CRMP dihydropyrimidinase, Drosophila melanogaster

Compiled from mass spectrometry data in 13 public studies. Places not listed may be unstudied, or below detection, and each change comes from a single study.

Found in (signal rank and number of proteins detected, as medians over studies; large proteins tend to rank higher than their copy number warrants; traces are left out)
head [#400 of 5300 (3 studies, 140 to 480)]
flight muscle [#620 of 2200 (1 study)]
whole body [#1000 of 3100 (3 studies, 640 to 1200)]
prepupa [#1700 of 6900 (1 study)]
larva [#1500 of 5100 (2 studies, 1300 to 1700)]
female reproductive tract [#900 of 1700 (1 study)]
testis [#2200 of 5700 (1 study)]
S2R+ cells [#2900 of 4200 (1 study)]

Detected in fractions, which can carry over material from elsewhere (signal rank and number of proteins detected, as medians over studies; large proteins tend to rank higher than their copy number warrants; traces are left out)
brain, mitochondria [#42 of 2000 (1 study)]

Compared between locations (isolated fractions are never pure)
jump muscle vs flight muscle — Drosophila melanogaster — 1.9-fold higher (n=2)